TOP2A DNA topoisomerase 2, Bos taurus

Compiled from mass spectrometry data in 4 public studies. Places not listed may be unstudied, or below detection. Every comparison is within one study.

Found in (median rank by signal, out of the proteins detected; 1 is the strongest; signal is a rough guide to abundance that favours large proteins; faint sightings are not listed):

• blastocyst [#340 of 2200 (2 studies, 200 to 480)]
• MDBK cells (Bos taurus with Caprine alphaherpesvirus 1) [#670 of 3100 (1 study)]
• MDBK cells [#740 of 3100 (1 study)]

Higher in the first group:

• pools of 4 in vivo-developed embryos from Holstein donor cows; blastocyst vs 8-12 cell stage: 13-fold (n=4)